**Bos taurus UBR5 Ubiquitin protein ligase E3 component n-recognin 5**

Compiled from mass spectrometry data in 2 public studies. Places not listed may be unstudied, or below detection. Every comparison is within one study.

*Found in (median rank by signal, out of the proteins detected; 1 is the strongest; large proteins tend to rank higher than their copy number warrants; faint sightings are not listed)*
* MDBK cells; rank 950 of 3100 (1 study)
* MDBK cells (Bos taurus with Caprine alphaherpesvirus 1); rank 1000 of 3100 (1 study)
* granulosa cells; rank 2700 of 4100 (1 study)